## TCDM_07304 (Uracil phosphoribosyltransferase), Trypanosoma cruzi

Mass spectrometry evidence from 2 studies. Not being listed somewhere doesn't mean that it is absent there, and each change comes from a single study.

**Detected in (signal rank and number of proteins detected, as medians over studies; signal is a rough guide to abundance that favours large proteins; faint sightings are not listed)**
* cultured cells: #630 of 3400 (2 studies, 430 to 830)

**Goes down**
* metacyclic trypomastigotes vs epimastigotes — Trypanosoma cruzi Sylvio X10 metacyclic trypomastigotes purified from culture vs Trypanosoma cruzi Sylvio X10 epimastigotes from axenic culture — 1.5× (n=4)
* amastigotes vs epimastigotes — Trypanosoma cruzi Sylvio X10 amastigotes purified from infected H9-C2 cardiomyocyte cultures vs Trypanosoma cruzi Sylvio X10 epimastigotes from axenic culture — 5.9× (n=4)
* cell-derived trypomastigotes vs epimastigotes — Trypanosoma cruzi Sylvio X10 cell culture-derived trypomastigotes from infected H9-C2 cardiomyocyte cultures vs Trypanosoma cruzi Sylvio X10 epimastigotes from axenic culture — 3× (n=4)